== SM with a 19:0 acyl chain ==

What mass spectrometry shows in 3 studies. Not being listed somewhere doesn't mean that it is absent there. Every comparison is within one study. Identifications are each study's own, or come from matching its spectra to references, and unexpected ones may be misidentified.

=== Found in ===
epididymal adipose tissue (Mus musculus): 1 study
cerebral cortex (Mus musculus): 1 study
liver (Mus musculus): 1 study
skeletal muscle (Mus musculus): 1 study
kidney (Mus musculus): 1 study